Title: Protein FAM83D (FAM83D) in Homo sapiens

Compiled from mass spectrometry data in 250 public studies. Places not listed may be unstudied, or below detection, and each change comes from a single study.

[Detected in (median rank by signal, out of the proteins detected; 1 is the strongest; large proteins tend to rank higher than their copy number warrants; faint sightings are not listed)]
DKFZ-BT66 cells | rank 280 of 5700 (1 study)
DKFZ-BT40 cells | rank 310 of 5600 (1 study)
SNU-C5 cells (Homo sapiens with Escherichia coli) | rank 2000 of 9100 (1 study)
SNU-C5 cells | rank 2100 of 8000 (1 study)
EGI-1 cells | rank 1800 of 5800 (1 study)
HCT-15 cells | rank 2000 of 5400 (1 study)
HMC3 cells | rank 2500 of 8100 (2 studies, 2300 to 2600)
SW480 cells | rank 2600 of 7900 (5 studies, 2000 to 5000)
OECM-1 cells | rank 2500 of 6700 (1 study)
Hs 578T cells | rank 2300 of 5500 (1 study)
esophagus | rank 2000 of 3900 (2 studies, 550 to 3400)
KM12 cells | rank 2400 of 5500 (2 studies, 2200 to 2600)
embryonic stem cells | rank 2900 of 8000 (2 studies, 2600 to 3300)
embryoid bodies | rank 3200 of 9500 (1 study)
BLM cells | rank 2900 of 7700 (1 study)
OE33 cells | rank 2500 of 5500 (1 study)
VL-17A cells | rank 2600 of 6100 (1 study)
PNT1A cells | rank 2500 of 5300 (1 study)
trophectoderm-like cells | rank 3300 of 8600 (1 study)
HUVEC-CS cells | rank 2700 of 5900 (1 study)
KM12SM cells | rank 2900 of 6700 (1 study)
NCI-H2030 cells | rank 3200 of 7900 (1 study)
OVCAR-8 cells | rank 2900 of 6600 (1 study)
1321N1 cells | rank 3800 of 11000 (1 study)
SUM159PT cells | rank 3000 of 6800 (2 studies, 2900 to 3200)
MelJuSo cells | rank 3000 of 6700 (1 study)
Caco-2 cells | rank 3100 of 6800 (3 studies, 2900 to 3800)
143B cells | rank 2600 of 4500 (1 study)
SCaBER cells | rank 2900 of 5400 (1 study)
Calu-3 cells | rank 3400 of 7400 (1 study)
MDA-MB-468 cells | rank 4100 of 11000 (1 study)
pluripotent stem cells | rank 3000 of 5600 (1 study)
HaCaT cells | rank 3700 of 8400 (3 studies, 2700 to 5600)
Calu-3 cells (Homo sapiens with Severe acute respiratory syndrome coronavirus 2) | rank 3500 of 7400 (2 studies, 3400 to 3600)
Huh7 cells (Homo sapiens with MERS coronavirus) | rank 3400 of 6900 (1 study)
A1847 cells | rank 2700 of 4400 (1 study)
MEG-01 cells | rank 3500 of 7400 (1 study)
cancer cell lines | rank 3400 of 6900 (2 studies, 2600 to 4200)
A375 cells | rank 3700 of 8000 (3 studies, 3500 to 4100)
Panc-1 cells | rank 3400 of 6600 (5 studies, 2900 to 4400)
Caco-2 cells (Homo sapiens with Severe acute respiratory syndrome coronavirus 2) | rank 3300 of 6100 (2 studies, 3200 to 3400)
HT-29 cells | rank 3600 of 7500 (3 studies, 3100 to 4900)
GAMG cells | rank 3600 of 7400 (1 study)
OV81.2 cells | rank 3600 of 7200 (1 study)
MIA PaCa-2 cells | rank 3300 of 6100 (5 studies, 2400 to 3600)
U2OS cells | rank 3700 of 7600 (7 studies, 2600 to 5800)
SW1990 cells | rank 3600 of 7000 (1 study)
HaCaT cells (Homo sapiens with Human alphaherpesvirus 1) | rank 3500 of 6600 (1 study)
TIG-3 cells | rank 3500 of 6700 (1 study)
bladder cancer cell lines | rank 3000 of 4900 (1 study)
Flp-In 293 cells | rank 3800 of 7700 (1 study)
HAP1 cells | rank 3700 of 7100 (9 studies, middle half 2900 to 4100)
ovarian clear cell carcinoma cells | rank 3400 of 6100 (1 study)
NCI-H660 cells | rank 4300 of 9500 (1 study)
giant cell tumor of bone cells | rank 3700 of 7000 (1 study)
LNCaP AI cells | rank 3700 of 6700 (1 study)
HT-1080 cells | rank 4300 of 8900 (1 study)
aortic smooth muscle cells | rank 3300 of 5300 (1 study)
NCI-H1975 cells | rank 4000 of 7900 (1 study)
induced pluripotent stem cells | rank 4000 of 7800 (12 studies, middle half 3500 to 4800)
LNCaP cells | rank 3900 of 7400 (2 studies, 3500 to 4300)
AC16 cells (Homo sapiens with Severe acute respiratory syndrome coronavirus 2) | rank 3000 of 4400 (1 study)
foreskin fibroblasts | rank 4300 of 9000 (1 study)
KYSE-270 cells | rank 4200 of 8300 (1 study)
SK-N-BE(2) cells (Homo sapiens with Human alphaherpesvirus 3) | rank 3400 of 5600 (1 study)
Huh7 cells | rank 4100 of 7900 (6 studies, 3700 to 5300)
A431 cells | rank 4100 of 8000 (2 studies, 3800 to 4500)
H1299 cells | rank 4000 of 7500 (2 studies, 3300 to 4700)
HCT116 cells | rank 4000 of 7300 (12 studies, middle half 3500 to 4200)
HL-60 cells | rank 3600 of 5900 (1 study)
SK-MEL-147 cells | rank 4200 of 8000 (1 study)
1BR3-hTERT cells | rank 4000 of 7400 (1 study)
K029A cells | rank 3800 of 6600 (1 study)
KM12C cells | rank 3900 of 6800 (1 study)
T-REx-293 cells | rank 4500 of 8900 (1 study)
SNU-423 cells | rank 3800 of 6600 (1 study)
Jurkat cells | rank 3900 of 6700 (2 studies, 3500 to 4200)
LPS141 cells | rank 4300 of 8200 (1 study)
glioma stem cells | rank 4400 of 8500 (2 studies, 2600 to 6200)
T47D cells | rank 3800 of 6400 (2 studies, 3800 to 3900)
MCF-7 cells | rank 4100 of 7400 (9 studies, middle half 3800 to 4900)
H441 cells | rank 4200 of 7700 (2 studies, 3700 to 4700)
T24 cells | rank 4200 of 7700 (2 studies, 3300 to 5200)
UM-UC-3 cells | rank 3500 of 5200 (1 study)
osteosarcoma cells | rank 4100 of 7100 (1 study)
LX-2 cells | rank 4200 of 7300 (2 studies, 4000 to 4400)
U-87 MG cells | rank 4400 of 7900 (2 studies, 3900 to 4900)
BT-20 cells | rank 4400 of 8100 (1 study)
Huh7 cells (Homo sapiens with Severe acute respiratory syndrome coronavirus 2) | rank 4300 of 7600 (1 study)
DU145 cells | rank 3900 of 6200 (2 studies, 3800 to 4000)
GP2d cells | rank 3900 of 6200 (1 study)
HEK293 cells | rank 4400 of 7900 (10 studies, middle half 3500 to 5500)
K562 cells | rank 4300 of 7400 (10 studies, middle half 4100 to 4500)
SW620 cells | rank 4100 of 6800 (1 study)
Hep3B2.1-7 cells | rank 4100 of 6600 (1 study)
SU.86.86 cells | rank 4500 of 7900 (1 study)
LS1034 cells | rank 4500 of 7900 (1 study)
293T cells (Homo sapiens with Severe acute respiratory syndrome coronavirus 2) | rank 4400 of 7600 (1 study)
SH-SY5Y cells | rank 5000 of 9500 (2 studies, 4800 to 5100)
PC-3 cells | rank 4400 of 7500 (3 studies, 3300 to 5500)
HEK293T cells | rank 4600 of 8000 (10 studies, middle half 4200 to 4900)
D283 Med cells | rank 5000 of 9600 (1 study)
KBM-7 cells | rank 4500 of 7500 (1 study)
293T cells | rank 4500 of 7600 (1 study)
A549 cells | rank 4600 of 8000 (7 studies, 4200 to 5600)
A549-ACE2 cells | rank 4100 of 6300 (1 study)
SK-MEL-2 cells | rank 4700 of 8000 (1 study)
Flp-In T-REx 293 cells | rank 4800 of 8300 (1 study)
Huh7 cells (Homo sapiens with SARS coronavirus) | rank 4200 of 6500 (1 study)
UT-7 cells | rank 4000 of 5900 (1 study)
A549-ACE2 cells (Homo sapiens with Severe acute respiratory syndrome coronavirus 2) | rank 4200 of 6300 (1 study)
PEO1 cells | rank 4200 of 6300 (1 study)
OVCAR-3 cells | rank 4900 of 8700 (2 studies, 4200 to 5700)
placenta barrier model | rank 4500 of 7000 (1 study)
cultured cancer cells | rank 4900 of 8300 (1 study)
glioblastoma cells | rank 4600 of 7200 (1 study)
HepG2 cells | rank 4800 of 7900 (4 studies, 3100 to 5300)
colon organoids | rank 4700 of 7500 (1 study)
BT-549 cells | rank 4600 of 7200 (2 studies)
MD55A3 cells | rank 4800 of 7700 (1 study)
22Rv1 cells | rank 4700 of 7300 (1 study)
MDA-MB-231 cells | rank 4700 of 7500 (2 studies, 3200 to 6200)
SKOV3-IP1 cells | rank 4300 of 6300 (1 study)
A673 cells | rank 4400 of 6300 (1 study)
BE(2)-C cells | rank 4700 of 7400 (1 study)
SaOS-2 cells | rank 4600 of 7000 (1 study)
LM2 cells | rank 4800 of 7400 (1 study)
OCI-Ly1 cells | rank 5000 of 7900 (1 study)
DLD-1 cells | rank 5500 of 9300 (2 studies, 5300 to 5700)
colorectal tumor | rank 5700 of 10000 (1 study)
A2780 cells | rank 5000 of 7600 (2 studies, 4700 to 5300)
gastric cancer cell lines | rank 5000 of 7500 (1 study)
iPSC-derived cardiomyocytes | rank 5400 of 8600 (2 studies, 4300 to 6600)
NALM-6 cells | rank 5300 of 8100 (1 study)
SK-N-BE(2) cells | rank 5200 of 7600 (1 study)
HEK293 Flp-In cells | rank 5400 of 8400 (1 study)
lymphoma cell lines | rank 5700 of 9100 (1 study)
COR-L24 cells | rank 5500 of 8500 (1 study)
head and neck squamous cell carcinoma tumor | rank 5700 of 9200 (1 study)
SK-MEL-28 cells | rank 6200 of 11000 (1 study)
SW1463 cells | rank 5600 of 8600 (1 study)
LS180 cells | rank 6400 of 11000 (1 study)
SEM cells | rank 5500 of 8100 (1 study)
RC-K8 cells | rank 5400 of 7800 (1 study)

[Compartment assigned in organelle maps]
nucleus (UniProt gives cytoplasm and cytoskeleton) | U2OS cells

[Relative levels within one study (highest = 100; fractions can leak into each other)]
HCC1937 cells 100, LCC2 cells 73, HCC1954 cells 72, HCC1569 cells 69, down to HCC70 cells 49
embryonic stem cells 100, embryoid bodies 49, foreskin fibroblasts 47
KYSE-270 cells 100, SU.86.86 cells 78, COR-L24 cells 57, TT cells 6
CAL-33 cells 100, HEK293T cells 48, SK-N-AS cells 45, Jurkat cells 21
BLM cells 100, NCI-H2030 cells 90, A431 cells 65, NCI-H1975 cells 55, down to Jurkat cells 21
PANC-1 cells 100, MIA PaCa-2 cells 98, SW1990 cells 82, Panc 10.05 cells 44, down to HPAC cells 28

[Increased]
CR-1-31-B (10 nM, 36 h) vs DMSO — human A375 melanoma cells — 2.1x (n=4)
CR-1-31-B (10 nM, 36 h) vs DMSO — BRAF-inhibitor-resistant human A375R melanoma cells selected with PLX4032 — 1.7x (n=4)
BRG1 knockout after 8 months vs early time point — human HCT116 colorectal cancer cells — 1.6x (n=2)
hypoxia (1% O2, 1 week) vs normoxia (21% O2) — human HEK293 wild-type cells — 1.9x (n=3)
MLN4924 (2 µM, 24 h) vs DMSO — human HEK293T cells — 1.6x (n=3)
chronic heat stress 39 °C for 1 day vs 37 °C, wild type — human HEK293T cells — 2.1x (n=3)
chronic heat stress 39 °C for 4 days vs 37 °C, wild type — human HEK293T cells — 1.8x (n=3)
chronic heat stress 39 °C for 1 day vs 37 °C, Hsp90α knockout — human HEK293T cells — 2.5x (n=3)
chronic heat stress 39 °C for 4 days vs 37 °C, Hsp90α knockout — human HEK293T cells — 1.9x (n=3)
MG132 (from 2 h after infection) vs no MG132, in vaccinia virus infection at 12 h — human HFFF-TERT fibroblasts — 1.4x (n=3)
NCGC-6782 (1 µM, 24 h) vs DMSO — human HT-1080 cells — 1.7x (n=4)
6 h (S phase) vs 0 h after release from palbociclib arrest — human hTERT-RPE-1 cells synchronised with palbociclib — 1.5x (n=2)
10 h (G2) vs 0 h after release from palbociclib arrest — human hTERT-RPE-1 cells synchronised with palbociclib — 2.4x (n=2)
15 h (M/early G1) vs 0 h after release from palbociclib arrest — human hTERT-RPE-1 cells synchronised with palbociclib — 3.7x (n=2)
DMAG-17 (3 days) vs untreated — proliferative early-passage human IMR90 lung fibroblasts — 2x (n=3)
ML792 (400 nM, 48 h) vs DMSO vehicle — human ChiPS4 induced pluripotent stem cells — 2.4x (n=4)
erdafitinib-resistant vs parental — human JMSU1 bladder cancer cells — 1.5x (n=3)
chronic BRAF-inhibitor resistant vs parental, both DMSO-treated — human K029A melanoma cells — 1.4x (n=3)
pitavastatin plus GGPP vs pitavastatin alone, in BRAF-inhibitor resistant cells — human K029A melanoma cells — 2.6x (n=3)
squamous cell carcinoma vs adenocarcinoma — early-stage non-small cell lung cancer tumours — 1.5x (n=32)
large cell neuroendocrine carcinoma vs adenocarcinoma — early-stage non-small cell lung cancer tumours — 1.8x (n=10)
TR-57 (150 nM, 48 h) vs DMSO vehicle — human MDA-MB-231 triple-negative breast cancer cells — 2.6x (n=11)
talazoparib (50 nM, 48 h) vs DMSO — human MEL202 uveal melanoma cells with SF3B1 R625G mutation — 2.4x (n=3)
talazoparib (50 nM, 48 h) vs DMSO — human MEL202 R625G-DEG (SF3B1 revertant, degron knock-in) uveal melanoma cells — 1.4x (n=2)
wheldone (1 µM, 24 h) vs DMSO — human OVCAR3 ovarian cancer cells — 2.1x (n=3)
PC3 prostate cancer cells vs benign RWPE-1 cells, both in MEM — human PC3 prostate cancer cells vs human RWPE-1 benign prostate epithelial cells — 2.2x (n=3)
JNJ-64619178 plus indisulam (96 h) vs DMSO — human PSN1 pancreatic cancer cells — 2.1x (n=8)
KSFM vs MEM culture medium in RWPE-1 cells — human RWPE-1 benign prostate epithelial cells — 2.1x (n=3)
VZV infection (48 h) vs uninfected — human SK-N-BE2 neuroblastoma cells — 3.3x (n=12)
VZV infection (30 h) vs uninfected — human SK-N-BE2 neuroblastoma cells — 2.1x (n=4)
temozolomide for 6 days vs untreated — human U251 glioblastoma cells under continuous temozolomide treatment — 1.5x (n=5)

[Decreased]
6 Gy irradiation (48 h) vs untreated, in PBRM1 knockout cells — human 1BR3-hTERT immortalized fibroblasts — 2.6x (n=2)
riboflavin-deficient vs 1 µM riboflavin medium, 144 h — human A375 melanoma cells — quantified only in riboflavin 144 h (n=5)
gefitinib (48 h) vs untreated, both with control siRNA — human A431 epidermoid carcinoma cells — 1.7x (n=3)
cortical organoids (IDMA medium) vs undifferentiated iPSCs — 10-week cortical organoids differentiated from human induced pluripotent stem cells vs human induced pluripotent stem cells (UCLiOO017-A-1 line) — quantified only in iPSC (n=3)
Torin vs DMSO — cultured human cells (FamB set) — 1.3x (n=4)
GC7 vs untreated — human DU145 prostate cancer cells — 1.8x (n=3)
embryoid bodies vs iPSCs — embryoid bodies differentiated from human hi12 iPSCs vs human hi12 induced pluripotent stem cells — 1.5x (n=3)
embryoid body differentiation vs undifferentiated stem cells — embryoid bodies differentiated from human H9 embryonic stem cells vs human H9 embryonic stem cells — 1.6x (n=3)
embryoid body differentiation vs undifferentiated stem cells — embryoid bodies differentiated from human HS980 embryonic stem cells vs human HS980 embryonic stem cells — 2x (n=3)
orthochromatic stage vs polychromatophilic stage — FACS-sorted erythroid cells from in vitro differentiation of human CD34+ hematopoietic stem and progenitor cells — 2.7x (n=4)
5 µM FRB44 vs untreated — patient-derived GNS166 glioma stem cells cultured as adherent neural stem cell cultures — 2.4x (n=4)
5 µM FRB56 vs untreated — patient-derived GNS166 glioma stem cells cultured as adherent neural stem cell cultures — 2.5x (n=4)
TGFB1 (10 ng/mL, 48 h) vs untreated — human HCCLM3 hepatocellular carcinoma cells — 2.2x (n=3)
diclofenac plus interleukin-6 vs interleukin-6 alone — human HepG2 hepatoma cells — 1.5x (n=3)
diclofenac vs DMSO vehicle — human HepG2 hepatoma cells — 1.7x (n=3)
PHD2 and GSTP1 double knockout vs control — human HT29 colorectal cancer cells — 3.2x (n=3)
replicative senescent vs proliferative — NP-40-insoluble fraction of human IMR90 lung fibroblasts — 1.8x (n=4)
replicative senescent vs proliferative, both ATP-supplemented — NP-40-insoluble fraction of human IMR90 lung fibroblasts — 2.8x (n=4)
replicative senescent vs proliferative — NP-40-soluble fraction of human IMR90 lung fibroblasts — 2.9x (n=4)
replicative senescent vs proliferative, both ATP-supplemented — NP-40-soluble fraction of human IMR90 lung fibroblasts — 2.8x (n=4)
replicative senescent vs proliferative — total lysate of human IMR90 lung fibroblasts — 2.6x (n=4)
Inflachromene (5 days) vs untreated — proliferative early-passage human IMR90 lung fibroblasts — quantified only in untreated (n=3)
serum starvation (0.01% FBS, 1 day) vs complete medium — proliferative early-passage human IMR90 lung fibroblasts — quantified only in untreated (n=3)
hydrogen peroxide (2 h, lysed 24 h later) vs untreated — proliferative early-passage human IMR90 lung fibroblasts — 2.1x (n=3)
replicative senescence vs proliferative cells — human IMR90 lung fibroblasts — 2x (n=4)
induced hepatocytes vs iPSCs, both control — induced hepatocytes differentiated from human iPSCs in culture vs human induced pluripotent stem cells — quantified only in iPSC control (n=5)
Ngn2-induced neurons (18 days) vs hiPSCs — human hiPSC-derived Ngn2-induced neurons vs human hiPSCs — 11x (n=2)
day 1 vs day 0 of neuronal differentiation — H9 human embryonic stem cells differentiating into induced neurons by NGN2 induction — 1.3x (n=2)
day 2 vs day 0 of neuronal differentiation — H9 human embryonic stem cells differentiating into induced neurons by NGN2 induction — 2.1x (n=2)
day 4 vs day 0 of neuronal differentiation — H9 human embryonic stem cells differentiating into induced neurons by NGN2 induction — 6x (n=2)
day 6 vs day 0 of neuronal differentiation — H9 human embryonic stem cells differentiating into induced neurons by NGN2 induction — 7x (n=2); this study has 3 more such comparisons
day 7 of neuronal induction vs undifferentiated iPSCs — human iPSC-derived cells carrying doxycycline-inducible NGN2, cultured feeder-free — quantified only in iPSC (n=3)
day 14 of neuronal induction vs undifferentiated iPSCs — human iPSC-derived cells carrying doxycycline-inducible NGN2, cultured feeder-free — quantified only in iPSC (n=3)
iPSC-derived endothelial cells (day 21) vs undifferentiated iPSCs — human iPSC-derived endothelial cells vs human induced pluripotent stem cells — quantified only in iPSC (n=3)
day 17 of differentiation vs day 0 — human induced pluripotent stem cells differentiated into keratinocytes in culture — 4.2x (n=5)
day 3 of neuronal differentiation vs undifferentiated iPSCs — human KOLF2.1J iPSCs differentiated into neurons in culture — 2.8x (n=5)
day 7 of neuronal differentiation vs undifferentiated iPSCs — human KOLF2.1J iPSCs differentiated into neurons in culture — 1600x (n=5)
day 14 of neuronal differentiation vs undifferentiated iPSCs — human KOLF2.1J iPSCs differentiated into neurons in culture — 8400x (n=5)
day 3 vs day 0 of doxycycline-induced NGN3 differentiation — human NGN3-inducible iPSC-derived neurons (NGN3m line) differentiated in culture — 1.5x (n=3)
day 5 vs day 0 of doxycycline-induced NGN3 differentiation — human NGN3-inducible iPSC-derived neurons (NGN3m line) differentiated in culture — quantified only in Day 0 (n=3)
day 4 of differentiation vs day 0 iPSCs — human Ff-I01 iPSCs differentiated into hepatocyte-like cells in 2D culture — 3.1x (n=2)
day 7 of differentiation vs day 0 iPSCs — human Ff-I01 iPSCs differentiated into hepatocyte-like cells in 2D culture — 3x (n=3)
day 9 of differentiation vs day 0 iPSCs — human Ff-I01 iPSCs differentiated into hepatocyte-like cells in 2D culture — 2.9x (n=3)
day 11 of differentiation vs day 0 iPSCs — human Ff-I01 iPSCs differentiated into hepatocyte-like cells in 2D culture — 4.7x (n=3); this study has 3 more such comparisons
pitavastatin (24 h) vs DMSO, in BRAF-inhibitor resistant cells — human K029A melanoma cells — 2.4x (n=3)
pitavastatin (24 h) vs DMSO, in LacZ-expressing cells — chronically BRAF-inhibitor adapted human K029A melanoma cells — 1.5x (n=3)
PMA vs untreated, in SNORD91A-inactivated cells — human K562 cells with SNORD91A gene inactivated — quantified only in SNORD91A KO untreated (n=4)
differentiation day 1 (24 h) vs proliferating myoblasts (day -1) — immortalized human KM155C25 skeletal muscle satellite cells — 1.7x (n=3)
compound T (48 h) vs DMSO — human LNCaP cells — 2.6x (n=3)
STARD7 shRNA knockdown vs control shRNA — human MCF7 breast cancer cells — 6.3x (n=3)
long-term estrogen-deprived (LTED) cells in their own estrogen-free medium vs parental cells in normal medium — human MCF7 breast cancer cells — 1.7x (n=3)
long-term estrogen deprivation vs parental regular medium — human MCF7 breast cancer cells — 1.8x (n=3)
palbociclib (7 days) vs DMSO, in serum-containing medium — human MDA-MB-231 breast cancer cells — 2.3x (n=2)
palbociclib (7 days) vs DMSO, serum-free medium for the last 24 h — human MDA-MB-231 breast cancer cells — 1.9x (n=3)
radioresistant vs parental (radiosensitive) — human MDA-MB-231 triple-negative breast cancer cells — 3.6x (n=3)
JPH203 vs untreated — human MIA PaCa-2 pancreatic cancer cells — 1.6x (n=3)
palbociclib (24 h) vs DMSO — human MM.1S multiple myeloma cells — 1.4x (n=2)
E14 (1 µM, 18 h) vs DMSO — human MM.1S multiple myeloma cells — 4x (n=4)
IFN-γ (24 h) vs no IFN-γ, both with PTP4A1 siRNA — human NCI-H1944 lung adenocarcinoma cells — 1.5x (n=3)
IFN-γ (48 h) vs no IFN-γ, both with PTP4A1 siRNA — human NCI-H1944 lung adenocarcinoma cells — 1.8x (n=3)
doxycycline-induced CDS2 knockout vs DMSO vehicle — human OMM2.5 uveal melanoma cells expressing Cas9 with a doxycycline-inducible CDS2 sgRNA — 2.2x (n=3)
PRLX-93936 (500 nM, 6 h) vs DMSO — human PANC-1 pancreatic cancer cells — 1.6x (n=2)
PRLX-93936 (500 nM, 10 h) vs DMSO — human PANC-1 pancreatic cancer cells — 2.1x (n=3)
RMC-7977 (24 h) vs DMSO — human PANC-1 pancreatic cancer cells — 2.1x (n=3)
RMC-7977 (168 h) vs DMSO — human PANC-1 pancreatic cancer cells — 2.7x (n=3)
compound T (48 h) vs DMSO — human PC3 cells — 2x (n=3)
METTL1 knockout vs control — human prostate cancer cell line clones edited with CRISPR-Cas9 — 3.4x (n=8)
ZNF217 knockout vs wild type — human RC-K8 lymphoma cell clones — 1.4x (n=4)
day 3 vs day 0 of neuronal induction, 2D culture — human ReNcell neural stem cells differentiated into neurons — 9.7x (n=2)
day 8 vs day 0 of neuronal induction, 2D culture — human ReNcell neural stem cells differentiated into neurons — 12x (n=2)
day 18 vs day 0 of neuronal induction, 2D culture — human ReNcell neural stem cells differentiated into neurons — 4.5x (n=2)
differentiated vs undifferentiated, wild type — human SH-SY5Y neuroblastoma cells — 2.4x (n=3)
differentiation for 10 days vs undifferentiated, wild type — human SH-SY5Y neuroblastoma cells — quantified only in WT undifferentiated (n=3)
4 days vs 0 min of differentiation — human pluripotent stem cells differentiating into cerebral organoids — 1.5x (n=4)
8 days vs 0 min of differentiation — human pluripotent stem cells differentiating into cerebral organoids — 1.7x (n=4)
hypoxia vs normoxia, both at pH 6.4 — human SW1222 colorectal cancer cells — 1.7x (n=3)
acidic pH 6.4 vs pH 7.4, both in hypoxia — human SW1222 colorectal cancer cells — 2.3x (n=3)
SW620 vs SW480 cells — human SW620 colorectal adenocarcinoma cells vs human SW480 colorectal adenocarcinoma cells — 2.1x (n=3)
chloroquine vs untreated — small extracellular vesicles from human triple-negative breast cancer cells — 1.3x (n=3)
Nutlin-3a (24 h) vs DMSO, in parental cells — human U2OS osteosarcoma cells — 2x (n=10)
Nutlin-3a (24 h) vs DMSO, in RFX7 knock-out cells — human U2OS osteosarcoma cells — 2.2x (n=10)
100 mM ethanol for 48 h vs untreated — human VL-17A cells (HepG2 derivative overexpressing alcohol dehydrogenase and CYP2E1) — 1.9x (n=5)

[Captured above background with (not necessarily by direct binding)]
p62 pull-down vs IgG control, untreated cells — anti-p62 immunoprecipitates from human A549 cells vs IgG control immunoprecipitates from human A549 cells — 3.9x (n=4)
KRAS G12V PhastID pull-down vs no-bait control — PhastID proximity-labeling streptavidin pull-downs from human A549 cells — 2.9x (n=3)
wild-type (0 h) CK1α pull-down vs CK1α knockout — anti-CK1α immunoprecipitates from human cultured cells — 5.5x (n=4)
wild-type (2 h) CK1α pull-down vs CK1α knockout — anti-CK1α immunoprecipitates from human cultured cells — 5.8x (n=4)
FLAG-MAPK1 pull-down vs empty vector pull-down — anti-FLAG pull-downs from human HCT116 colon cancer cells — 2.8x (n=6)
GSK3B pull-down vs mouse IgG, both DMSO 30 min — immunoprecipitates from human HCT116 cells — 12x (n=4)
PSMC2-BirA* pull-down vs BirA* alone — streptavidin pull-downs from human HEK293T (Flp-In T-REx 293) cells with tetracycline-induced expression of the biotin ligase BirA*, grown with biotin — 3.9x (n=4)
NDP52 IP vs control IP, both irradiated — human Group 3 medulloblastoma cells — quantified only in NDP52 IP irradiated (n=3)
miniTurbo-mCherry-p62 proximity labelling vs mCherry-p62 without miniTurbo — streptavidin pull-downs of biotinylated proteins from human RPE1 cells stably expressing mCherry-p62 — 4.7x (n=4)
ZBTB48 ChIP vs IgG ChIP — anti-telomere-factor ChIP pull-downs of crosslinked chromatin from human U2OS cells — 1200x (n=4)

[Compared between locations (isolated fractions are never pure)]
foreskin fibroblasts vs H9 embryonic stem cells — Homo sapiens — 1.5x lower (n=3)
foreskin fibroblasts vs HS980 embryonic stem cells — Homo sapiens — 2.1x lower (n=3)
HepG2 cells vs PH5CH hepatocytes — Homo sapiens — 2.8x lower (n=3)

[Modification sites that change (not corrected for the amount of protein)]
K300 acetylation (Q9H4H8): HDAC3 knockout with catalytically inactive HDAC3 vs wild type — human HAP1 cells — 1.3x higher (n=3)
S369 phosphorylation (Q9H4H8): 10 µM ALGERNON (72 h) vs untreated — human U251 glioblastoma cells — 1.9x higher (n=4)
S458 phosphorylation (Q9H4H8): CT45 siRNA vs control siRNA, untreated — human 59M ovarian cancer cells — 2x higher (n=4)
S458 phosphorylation (Q9H4H8): cisplatin for 24 h vs untreated, V5 control cells — human OVCAR5 ovarian cancer cells — 1.6x higher (n=4)
S458 phosphorylation (Q9H4H8): cisplatin for 24 h vs untreated, V5-CT45 cells — human OVCAR5 ovarian cancer cells — 2.3x higher (n=4)
S458 phosphorylation (Q9H4H8): vvDD-IL2 vaccinia virus infection vs mock — human PANC-1 pancreatic carcinoma cells — 1.4x lower (n=4)
S458 phosphorylation (Q9H4H8): copanlisib (24 h) vs vehicle control (24 h) — human pancreatic ductal adenocarcinoma cells — 1.9x lower (n=3)
S458 phosphorylation (Q9H4H8): copanlisib plus subasumstat (24 h) vs vehicle control (24 h) — human pancreatic ductal adenocarcinoma cells — 1.7x lower (n=3)
S458 phosphorylation (Q9H4H8): DYRK1B-SFB overexpression (doxycycline, 36 h) vs DYRK1B control line — human RPE1 epithelial cells — 1.4x lower (n=2)
S462 phosphorylation (Q9H4H8): MRTX1257 (24 h) vs DMSO — human NCI-H358 lung cancer cells — 1.6x lower (n=4)
S462 phosphorylation (Q9H4H8): MRTX1257 (24 h) vs DMSO — human MIA PaCa-2 pancreatic cancer cells — 2.3x lower (n=4)
S462 phosphorylation (Q9H4H8): vvDD-IL2 vaccinia virus infection vs mock — human PANC-1 pancreatic carcinoma cells — 1.7x lower (n=4)
S462 phosphorylation (Q9H4H8): copanlisib (24 h) vs vehicle control (24 h) — human pancreatic ductal adenocarcinoma cells — 2x lower (n=3)
S462 phosphorylation (Q9H4H8): USP7 inhibitor (2 h) vs untreated — human retinal pigment epithelial cells — 1.4x lower (n=3)
S462 phosphorylation (Q9H4H8): okadaic acid vs untreated — human retinal pigment epithelial cells — 2.2x lower (n=3)
S462 phosphorylation (Q9H4H8): DYRK1B-SFB overexpression (doxycycline, 36 h) vs DYRK1B control line — human RPE1 epithelial cells — 1.3x lower (n=2)
S462 phosphorylation (Q9H4H8): 4 days vs 0 min of differentiation — human pluripotent stem cells differentiating into cerebral organoids — 1.6x lower (n=4)
S462 phosphorylation (Q9H4H8): 8 days vs 0 min of differentiation — human pluripotent stem cells differentiating into cerebral organoids — 2x lower (n=4)
S462 phosphorylation (Q9H4H8): LB-100 (4 µM, 12 h) vs untreated — human SW-480 colorectal adenocarcinoma cells — 1.6x lower (n=4)
S462 phosphorylation (Q9H4H8): 10 µM ALGERNON (72 h) vs untreated — human U251 glioblastoma cells — 3.1x higher (n=4)
S465 phosphorylation (Q9H4H8): okadaic acid vs untreated — human retinal pigment epithelial cells — 2.1x lower (n=3)
S493 phosphorylation (Q9H4H8): DYRK1B-SFB overexpression (doxycycline, 36 h) vs DYRK1B control line — human RPE1 epithelial cells — 1.7x lower (n=2)
T459 phosphorylation (Q9H4H8): MRTX1257 (24 h) vs DMSO — human MIA PaCa-2 pancreatic cancer cells — 1.5x lower (n=4)